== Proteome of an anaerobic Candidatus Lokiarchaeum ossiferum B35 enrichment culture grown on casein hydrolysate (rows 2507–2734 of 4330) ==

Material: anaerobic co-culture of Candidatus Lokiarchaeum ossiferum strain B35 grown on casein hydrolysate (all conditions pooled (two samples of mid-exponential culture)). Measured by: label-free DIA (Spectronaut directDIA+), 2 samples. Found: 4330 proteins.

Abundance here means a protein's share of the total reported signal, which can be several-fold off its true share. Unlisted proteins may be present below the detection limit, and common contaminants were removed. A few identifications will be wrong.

2507. O-succinylhomoserine sulfhydrylase (GNAMCCOK01675) | 26 ppm
2508. DNA ligase (GNAMCCOK04648) | 26 ppm
2509. putative ATP-dependent RNA helicase (GNAMCCOK03400) | 26 ppm
2510. GNAMCCOK05024 | 26 ppm
2511. hypothetical protein (GNAMCCOK00771) | 26 ppm
2512. hypothetical protein (DGCBBPAI00925) | 26 ppm
2513. hypothetical protein (GNAMCCOK01697) | 26 ppm
2514. NADPH dehydrogenase (GNAMCCOK00921) | 26 ppm
2515. Pyridinium-3,5-bisthiocarboxylic acid mononucleotide nickel insertion protein (DGCBBPAI01678) | 26 ppm
2516. hypothetical protein (GNAMCCOK00371) | 26 ppm
2517. hypothetical protein (DGCBBPAI01135) | 26 ppm
2518. hypothetical protein (GNAMCCOK03989) | 26 ppm
2519. Long-chain-fatty-acid--CoA ligase FadD15 (DGCBBPAI00640) | 26 ppm
2520. hypothetical protein (DGCBBPAI00447) | 26 ppm
2521. Threonylcarbamoyladenosine tRNA methylthiotransferase MtaB (DGCBBPAI02072) | 26 ppm
2522. hypothetical protein (GNAMCCOK00164) | 26 ppm
2523. 3-phosphoshikimate 1-carboxyvinyltransferase (DGCBBPAI01649) | 26 ppm
2524. Imidazole glycerol phosphate synthase subunit HisH (DGCBBPAI00654) | 26 ppm
2525. hypothetical protein (DGCBBPAI01294) | 26 ppm
2526. hypothetical protein (DGCBBPAI00830) | 26 ppm
2527. hypothetical protein (GNAMCCOK01054) | 26 ppm
2528. D-aminopeptidase (GNAMCCOK04960) | 26 ppm
2529. putative xanthine dehydrogenase subunit A (DGCBBPAI01969) | 26 ppm
2530. hypothetical protein (GNAMCCOK02991) | 26 ppm
2531. RNA polymerase-binding transcription factor DksA (DGCBBPAI02639) | 26 ppm
2532. Iron-sulfur cluster carrier protein (GNAMCCOK01817) | 25 ppm
2533. hypothetical protein (GNAMCCOK03914) | 25 ppm
2534. hypothetical protein (GNAMCCOK02508) | 25 ppm
2535. hypothetical protein (GNAMCCOK02950) | 25 ppm
2536. hypothetical protein (GNAMCCOK04981) | 25 ppm
2537. hypothetical protein (GNAMCCOK02305) | 25 ppm
2538. hypothetical protein (GNAMCCOK01820) | 25 ppm
2539. 2-oxoacid:ferredoxin oxidoreductase 2, subunit beta (GNAMCCOK00318) | 25 ppm
2540. hypothetical protein (GNAMCCOK03766) | 25 ppm
2541. hypothetical protein (DGCBBPAI00926) | 25 ppm
2542. Type A flavoprotein FprA (GNAMCCOK04948) | 25 ppm
2543. hypothetical protein (DGCBBPAI00099) | 25 ppm
2544. hypothetical protein (DGCBBPAI01057) | 25 ppm
2545. hypothetical protein (GNAMCCOK02419) | 25 ppm
2546. hypothetical protein (GNAMCCOK04791) | 25 ppm
2547. hypothetical protein (GNAMCCOK01814) | 25 ppm
2548. hypothetical protein (GNAMCCOK02385) | 25 ppm
2549. hypothetical protein (GNAMCCOK00231) | 25 ppm
2550. Phosphomevalonate decarboxylase (GNAMCCOK03631) | 25 ppm
2551. hypothetical protein (GNAMCCOK01341) | 25 ppm
2552. hypothetical protein (DGCBBPAI01051) | 25 ppm
2553. Sensor histidine kinase RcsC (DGCBBPAI01164) | 25 ppm
2554. Adaptive-response sensory-kinase SasA (DGCBBPAI02738) | 25 ppm
2555. hypothetical protein (GNAMCCOK04309) | 25 ppm
2556. hypothetical protein (GNAMCCOK03736) | 25 ppm
2557. 50S ribosomal protein L32 (DGCBBPAI01492) | 25 ppm
2558. hypothetical protein (DGCBBPAI02482) | 25 ppm
2559. Fused isobutyryl-CoA mutase (GNAMCCOK05076) | 25 ppm
2560. 5'-deoxyadenosine deaminase (GNAMCCOK00895) | 25 ppm
2561. Acetyl-CoA decarbonylase/synthase complex subunit beta (GNAMCCOK01897) | 25 ppm
2562. HTH-type transcriptional activator CmpR (DGCBBPAI01318) | 25 ppm
2563. hypothetical protein (GNAMCCOK02430) | 25 ppm
2564. hypothetical protein (GNAMCCOK02025) | 25 ppm
2565. Protein-glutamate methylesterase/protein-glutamine glutaminase (GNAMCCOK01378) | 25 ppm
2566. hypothetical protein (GNAMCCOK04119) | 25 ppm
2567. hypothetical protein (GNAMCCOK01274) | 25 ppm
2568. Coenzyme F420:L-glutamate ligase (GNAMCCOK04619) | 25 ppm
2569. hypothetical protein (GNAMCCOK04372) | 25 ppm
2570. hypothetical protein (GNAMCCOK02911) | 25 ppm
2571. hypothetical protein (DGCBBPAI01983) | 25 ppm
2572. H(2)/formate:CoB-CoM heterodisulfide,ferredoxin reductase subunit A (GNAMCCOK02021) | 25 ppm
2573. RNA polymerase-associated protein RapA (GNAMCCOK03047) | 25 ppm
2574. hypothetical protein (GNAMCCOK04484) | 25 ppm
2575. DNA ligase (DGCBBPAI03235) | 25 ppm
2576. hypothetical protein (GNAMCCOK00815) | 25 ppm
2577. hypothetical protein (BGHNGLKD02657) | 25 ppm
2578. hypothetical protein (DGCBBPAI02478) | 25 ppm
2579. hypothetical protein (GNAMCCOK01865) | 25 ppm
2580. hypothetical protein (GNAMCCOK04274) | 25 ppm
2581. hypothetical protein (DGCBBPAI01896) | 25 ppm
2582. hypothetical protein (DGCBBPAI03263) | 24 ppm
2583. hypothetical protein (GNAMCCOK02937) | 24 ppm
2584. GDP-mannose 4,6-dehydratase (GNAMCCOK04488) | 24 ppm
2585. hypothetical protein (DGCBBPAI03330) | 24 ppm
2586. hypothetical protein (GNAMCCOK02141) | 24 ppm
2587. Riboflavin biosynthesis protein RibD (DGCBBPAI01500) | 24 ppm
2588. hypothetical protein (DGCBBPAI01959) | 24 ppm
2589. hypothetical protein (DGCBBPAI02883) | 24 ppm
2590. hypothetical protein (GNAMCCOK05025) | 24 ppm
2591. Cysteine--tRNA ligase (GNAMCCOK03255) | 24 ppm
2592. hypothetical protein (GNAMCCOK04936) | 24 ppm
2593. Dihydroorotate dehydrogenase B (NAD(+)), electron transfer subunit (DGCBBPAI00744) | 24 ppm
2594. RNA polymerase sigma-54 factor (DGCBBPAI00328) | 24 ppm
2595. Ribonuclease J (GNAMCCOK00674) | 24 ppm
2596. hypothetical protein (DGCBBPAI00063) | 24 ppm
2597. Beta-barrel assembly-enhancing protease (DGCBBPAI00250) | 24 ppm
2598. hypothetical protein (GNAMCCOK00036) | 24 ppm
2599. Thiol-disulfide oxidoreductase ResA (GNAMCCOK04538) | 24 ppm
2600. Thiamine thiazole synthase (GNAMCCOK00387) | 24 ppm
2601. hypothetical protein (GNAMCCOK02300) | 24 ppm
2602. hypothetical protein (GNAMCCOK03337) | 24 ppm
2603. hypothetical protein (GNAMCCOK01210) | 24 ppm
2604. hypothetical protein (DGCBBPAI01302) | 24 ppm
2605. Regulator of RpoS (GNAMCCOK01464) | 24 ppm
2606. hypothetical protein (GNAMCCOK01319) | 24 ppm
2607. hypothetical protein (GNAMCCOK00577) | 24 ppm
2608. Ferredoxin--NADP reductase (GNAMCCOK02018) | 24 ppm
2609. Pyridoxal phosphate homeostasis protein (GNAMCCOK04086) | 24 ppm
2610. hypothetical protein (DGCBBPAI02923) | 24 ppm
2611. hypothetical protein (GNAMCCOK04100) | 24 ppm
2612. Selenocysteine-specific elongation factor (DGCBBPAI00752) | 24 ppm
2613. hypothetical protein (GNAMCCOK03193) | 24 ppm
2614. HTH-type transcriptional regulator SgrR (GNAMCCOK03075) | 24 ppm
2615. hypothetical protein (GNAMCCOK01671) | 24 ppm
2616. Phosphate acetyltransferase (DGCBBPAI00486) | 24 ppm
2617. Cysteine desulfurase IscS 2 (GNAMCCOK03784) | 24 ppm
2618. Regulator of RpoS (DGCBBPAI00667) | 24 ppm
2619. Signal recognition particle 54 kDa protein (GNAMCCOK04051) | 24 ppm
2620. hypothetical protein (GNAMCCOK02835) | 24 ppm
2621. Carboxypeptidase G2 (DGCBBPAI02431) | 24 ppm
2622. Glutamine-dependent NAD(+) synthetase (GNAMCCOK03133) | 24 ppm
2623. Replication factor C large subunit (GNAMCCOK04014) | 24 ppm
2624. UDP-N-acetyl-D-glucosamine 6-dehydrogenase (DGCBBPAI02832) | 24 ppm
2625. Peptide methionine sulfoxide reductase MsrA (DGCBBPAI03170) | 24 ppm
2626. Voltage-gated ClC-type chloride channel ClcB (DGCBBPAI00729) | 24 ppm
2627. Vitamin B12 import ATP-binding protein BtuD (GNAMCCOK00403) | 24 ppm
2628. hypothetical protein (GNAMCCOK01489) | 24 ppm
2629. Arsenate reductase (GNAMCCOK03988) | 24 ppm
2630. hypothetical protein (GNAMCCOK05156) | 24 ppm
2631. Sulfite reductase, dissimilatory-type subunit beta (BGHNGLKD01088) | 24 ppm
2632. Ion-translocating oxidoreductase complex subunit B (GNAMCCOK02439) | 24 ppm
2633. hypothetical protein (GNAMCCOK03370) | 23 ppm
2634. NAD-dependent malic enzyme (GNAMCCOK04214) | 23 ppm
2635. hypothetical protein (DGCBBPAI02278) | 23 ppm
2636. hypothetical protein (GNAMCCOK03527) | 23 ppm
2637. hypothetical protein (GNAMCCOK03336) | 23 ppm
2638. hypothetical protein (GNAMCCOK03355) | 23 ppm
2639. 1-deoxy-D-xylulose 5-phosphate reductoisomerase (DGCBBPAI01629) | 23 ppm
2640. UDP-4-amino-4-deoxy-L-arabinose--oxoglutarate aminotransferase (DGCBBPAI01623) | 23 ppm
2641. hypothetical protein (GNAMCCOK04926) | 23 ppm
2642. hypothetical protein (GNAMCCOK00715) | 23 ppm
2643. Homoisocitrate dehydrogenase (GNAMCCOK03505) | 23 ppm
2644. Shikimate kinase 2 (DGCBBPAI02655) | 23 ppm
2645. hypothetical protein (GNAMCCOK05016) | 23 ppm
2646. hypothetical protein (GNAMCCOK01174) | 23 ppm
2647. Putative alkyl/aryl-sulfatase YjcS (DGCBBPAI01291) | 23 ppm
2648. hypothetical protein (DGCBBPAI00516) | 23 ppm
2649. Transcriptional regulatory protein LiaR (BGHNGLKD02123) | 23 ppm
2650. Anthranilate phosphoribosyltransferase (DGCBBPAI02822) | 23 ppm
2651. Adaptive-response sensory-kinase SasA (GNAMCCOK03502) | 23 ppm
2652. Ribose import ATP-binding protein RbsA (DGCBBPAI02578) | 23 ppm
2653. hypothetical protein (GNAMCCOK00785) | 23 ppm
2654. hypothetical protein (GNAMCCOK00761) | 23 ppm
2655. Menaquinone reductase, multiheme cytochrome c subunit (DGCBBPAI02896) | 23 ppm
2656. hypothetical protein (GNAMCCOK03060) | 23 ppm
2657. TATA-box-binding protein (GNAMCCOK01404) | 23 ppm
2658. hypothetical protein (GNAMCCOK01349) | 23 ppm
2659. hypothetical protein (GNAMCCOK03435) | 23 ppm
2660. D-serine dehydratase (DGCBBPAI01676) | 23 ppm
2661. hypothetical protein (DGCBBPAI00790) | 23 ppm
2662. hypothetical protein (DGCBBPAI01278) | 23 ppm
2663. D-inositol-3-phosphate glycosyltransferase (DGCBBPAI03047) | 23 ppm
2664. Glutamine-dependent NAD(+) synthetase (DGCBBPAI00271) | 23 ppm
2665. hypothetical protein (GNAMCCOK01387) | 23 ppm
2666. hypothetical protein (DGCBBPAI01309) | 23 ppm
2667. hypothetical protein (GNAMCCOK03861) | 23 ppm
2668. hypothetical protein (DGCBBPAI02395) | 23 ppm
2669. hypothetical protein (GNAMCCOK03026) | 23 ppm
2670. Fused isobutyryl-CoA mutase (GNAMCCOK05075) | 23 ppm
2671. Cyclic AMP receptor-like protein (DGCBBPAI00291) | 23 ppm
2672. putative cobalt-factor III C(17)-methyltransferase (DGCBBPAI00671) | 23 ppm
2673. Periplasmic (DGCBBPAI00396) | 23 ppm
2674. Thiosulfate sulfurtransferase GlpE (GNAMCCOK03329) | 23 ppm
2675. DNA-binding response regulator MtrA (DGCBBPAI01744) | 23 ppm
2676. hypothetical protein (GNAMCCOK00051) | 23 ppm
2677. hypothetical protein (GNAMCCOK00551) | 23 ppm
2678. hypothetical protein (GNAMCCOK04690) | 23 ppm
2679. Aromatic-amino-acid aminotransferase 2 (GNAMCCOK00008) | 23 ppm
2680. hypothetical protein (DGCBBPAI02007) | 22 ppm
2681. O-phosphoseryl-tRNA(Sec) selenium transferase (GNAMCCOK01830) | 22 ppm
2682. Transcription-repair-coupling factor (DGCBBPAI00125) | 22 ppm
2683. hypothetical protein (DGCBBPAI02618) | 22 ppm
2684. hypothetical protein (DGCBBPAI03298) | 22 ppm
2685. hypothetical protein (GNAMCCOK00966) | 22 ppm
2686. Acetyl-CoA decarbonylase/synthase complex subunit gamma (GNAMCCOK04269) | 22 ppm
2687. hypothetical protein (GNAMCCOK01845) | 22 ppm
2688. hypothetical protein (DGCBBPAI00386) | 22 ppm
2689. hypothetical protein (DGCBBPAI01175) | 22 ppm
2690. hypothetical protein (DGCBBPAI00004) | 22 ppm
2691. hypothetical protein (GNAMCCOK01238) | 22 ppm
2692. hypothetical protein (GNAMCCOK01269) | 22 ppm
2693. hypothetical protein (GNAMCCOK03635) | 22 ppm
2694. hypothetical protein (GNAMCCOK03891) | 22 ppm
2695. hypothetical protein (DGCBBPAI02927) | 22 ppm
2696. hypothetical protein (DGCBBPAI02990) | 22 ppm
2697. 30S ribosomal protein S15 (GNAMCCOK00126) | 22 ppm
2698. hypothetical protein (GNAMCCOK02410) | 22 ppm
2699. Adaptive-response sensory-kinase SasA (DGCBBPAI03133) | 22 ppm
2700. Ion-translocating oxidoreductase complex subunit B (GNAMCCOK02251) | 22 ppm
2701. Glyoxylate reductase (GNAMCCOK03072) | 22 ppm
2702. hypothetical protein (GNAMCCOK01267) | 22 ppm
2703. hypothetical protein (GNAMCCOK02933) | 22 ppm
2704. GTP 3',8-cyclase (GNAMCCOK01257) | 22 ppm
2705. Serine/threonine-protein kinase PknD (GNAMCCOK01229) | 22 ppm
2706. 1,3-propanediol dehydrogenase (DGCBBPAI00469) | 22 ppm
2707. hypothetical protein (GNAMCCOK03649) | 22 ppm
2708. hypothetical protein (DGCBBPAI02477) | 22 ppm
2709. Zinc metalloprotease TldD (GNAMCCOK04027) | 22 ppm
2710. hypothetical protein (GNAMCCOK02988) | 22 ppm
2711. Mannosyl-3-phosphoglycerate phosphatase (DGCBBPAI02721) | 22 ppm
2712. hypothetical protein (GNAMCCOK04517) | 22 ppm
2713. hypothetical protein (GNAMCCOK00198) | 22 ppm
2714. Tyrosine--tRNA ligase (GNAMCCOK01522) | 22 ppm
2715. Carbamoyltransferase HypF (DGCBBPAI00589) | 22 ppm
2716. hypothetical protein (DGCBBPAI00918) | 22 ppm
2717. hypothetical protein (GNAMCCOK02027) | 22 ppm
2718. putative ABC transporter ATP-binding protein (GNAMCCOK00682) | 22 ppm
2719. hypothetical protein (GNAMCCOK04704) | 22 ppm
2720. hypothetical protein (DGCBBPAI03003) | 22 ppm
2721. Glutathione-regulated potassium-efflux system protein KefC (DGCBBPAI00268) | 22 ppm
2722. LL-diaminopimelate aminotransferase (GNAMCCOK02098) | 21 ppm
2723. hypothetical protein (GNAMCCOK04525) | 21 ppm
2724. hypothetical protein (GNAMCCOK01421) | 21 ppm
2725. hypothetical protein (GNAMCCOK04159) | 21 ppm
2726. tRNA pseudouridine synthase B (DGCBBPAI00508) | 21 ppm
2727. Glycerol-3-phosphate dehydrogenase (DGCBBPAI00685) | 21 ppm
2728. hypothetical protein (GNAMCCOK02708) | 21 ppm
2729. hypothetical protein (GNAMCCOK04884) | 21 ppm
2730. Amidophosphoribosyltransferase (DGCBBPAI00994) | 21 ppm
2731. hypothetical protein (GNAMCCOK04056) | 21 ppm
2732. hypothetical protein (GNAMCCOK05046) | 21 ppm
2733. putative metallophosphoesterase YhaO (DGCBBPAI00810) | 21 ppm
2734. hypothetical protein (GNAMCCOK01148) | 21 ppm